## Vitis vinifera VIT_07s0005g05850 – Uncharacterized protein

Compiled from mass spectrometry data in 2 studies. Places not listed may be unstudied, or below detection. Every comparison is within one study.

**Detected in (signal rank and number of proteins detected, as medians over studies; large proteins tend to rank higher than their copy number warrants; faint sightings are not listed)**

  berry mesocarp [no. 650 of 1400 (1 study)]
  leaf petiole [no. 1700 of 3900 (1 study)]
  leaf petiole (Vitis vinifera with Grapevine red blotch virus) [no. 1900 of 4000 (1 study)]
  leaf [no. 2000 of 2900 (1 study)]
  leaf (Vitis vinifera with Grapevine red blotch virus) [no. 2000 of 3000 (1 study)]

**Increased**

  post-veraison vs veraison [berry mesocarp of Niagara Rosada grapevine]: 2.1x (n=3)

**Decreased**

  veraison vs pre-veraison [berry mesocarp of Niagara Rosada grapevine]: 3.1x (n=3)